**Human plasma metabolites after 71 hours of high-dose glucagon infusion versus pre-infusion, reversed-phase negative mode**

Healthy adults with overweight or obesity were kept as inpatients and given a continuous intravenous infusion of glucagon at 25 ng/kg/min for about three days. Overnight-fasted plasma drawn near the end of the infusion was compared with the fasted sample drawn just before it started. Glucagon promotes hepatic gluconeogenesis, amino acid catabolism and fatty acid oxidation with ketone production.

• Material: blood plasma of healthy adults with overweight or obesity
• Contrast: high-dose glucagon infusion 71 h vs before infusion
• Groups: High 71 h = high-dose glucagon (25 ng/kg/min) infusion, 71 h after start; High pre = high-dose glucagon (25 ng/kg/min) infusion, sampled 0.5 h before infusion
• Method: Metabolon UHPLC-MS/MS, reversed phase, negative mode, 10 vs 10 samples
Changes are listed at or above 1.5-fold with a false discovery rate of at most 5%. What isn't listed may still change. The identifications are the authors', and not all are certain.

Of 274 compounds tested, 6 were higher and 17 lower in “High 71 h” than in “High pre”.

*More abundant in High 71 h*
• 3-Hydroxyhexanoic acid — 1.8-fold, 10/10 agree
• Indolelactic acid — 1.8-fold, 10/10 agree
• 3-Hydroxybutyrylglycine — 1.7-fold, 10/10 agree
• Cortisol — 1.7-fold, 10/10 agree
• 3-Hydroxyisovaleric acid — 1.7-fold, 10/10 agree
• Kynurenic acid — 1.6-fold, 10/10 agree

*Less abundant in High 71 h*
• Thymol sulfate — 5.5-fold, 9/10 agree
• Glycolithocholic acid sulfate (tentative) — 3.2-fold, 9/10 agree
• Methyl glucopyranoside — 3.1-fold, 9/10 agree
• Deoxycholic acid sulfate (tentative) — 2.9-fold, 9/10 agree
• Deoxycholic acid — 2.4-fold, 10/10 agree
• gamma-Glutamylleucine — 2.2-fold, 10/10 agree
• 4-Allylphenol sulfate — 2.2-fold, 10/10 agree
• Catechol sulfate — 1.7-fold, 9/10 agree
• p-Cresol sulfate — 1.7-fold, 10/10 agree
• gamma-Glutamylphenylalanine — 1.7-fold, 10/10 agree
• Phenylalanyltryptophan — 1.7-fold, 10/10 agree
• N-Acetylleucine — 1.7-fold, 10/10 agree
• 6-Bromotryptophan — 1.6-fold, 10/10 agree
• N1-Methyl-2-pyridone-5-carboxamide — 1.6-fold, 10/10 agree
• Pyroglutamic acid — 1.6-fold, 10/10 agree
• Indoxyl sulfate — 1.6-fold, 10/10 agree
• O-Sulfotyrosine — 1.6-fold, 9/10 agree

Cortisol rises, along with 3-hydroxyisovaleric acid, a product of leucine breakdown, and 3-hydroxybutyrylglycine, which is linked to ketone bodies. Many falling compounds are of gut-microbial or dietary origin, such as p-cresol sulfate, indoxyl sulfate, deoxycholic acid and its conjugates, and thymol sulfate.